# Transmembrane protein 248 (Tmem248) in Mus musculus [Q3TBN1]

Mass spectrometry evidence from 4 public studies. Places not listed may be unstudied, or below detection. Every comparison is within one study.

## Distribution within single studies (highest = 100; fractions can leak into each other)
- fractions of 4T1 cells: motile vesicles 100, small extracellular vesicles 98, blebbisomes 68, 2800 g pellet 30, down to large extracellular vesicles 18

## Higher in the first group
- IL-4 vs untreated, in cultured primary mouse mast cells: 1.8x (n=4)
- IgE and IL-4 vs untreated, in cultured primary mouse mast cells: 2x (n=4)
- IL-4 and IL-33 vs untreated, in cultured primary mouse mast cells: 3x (n=4)
- IgE, IL-4 and IL-33 vs untreated, in cultured primary mouse mast cells: 2.5x (n=4)
- round spermatids vs late diplotene spermatocytes, in sorted male germ cells from mouse testis: quantified only in Round spermatids (n=3)

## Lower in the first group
- Myc knockout vs control, in splenic follicular B cells from mice, sorted and activated in culture with anti-IgM and IL-4 for 24 h: 2.8x (n=3)

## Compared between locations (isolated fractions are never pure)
- MoVes vs large EVs, in extracellular vesicles from mouse 4T1 breast cancer cells: 4.7x higher (n=3)